# S-adenosyl-L-methionine-dependent methyltransferases superfamily protein (At1g08125), Arabidopsis thaliana

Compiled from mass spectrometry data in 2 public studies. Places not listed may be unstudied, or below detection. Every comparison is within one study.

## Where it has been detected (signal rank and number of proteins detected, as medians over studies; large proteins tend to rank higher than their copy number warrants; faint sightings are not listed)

• seedling: #4000 of 5800 (1 study)

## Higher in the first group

• nitrogen starvation vs control with nitrogen [Arabidopsis thaliana Col-0 plants]: 35x (n=4)
• nitrogen starvation vs control with nitrogen, in atg5 knockout [Arabidopsis thaliana plants]: 23x (n=4)
• nitrogen starvation vs control with nitrogen, in atg7 knockout [Arabidopsis thaliana plants]: 17x (n=4)
• nitrogen starvation vs control with nitrogen, in atg8 nine-gene mutant [Arabidopsis thaliana plants]: 19x (n=4)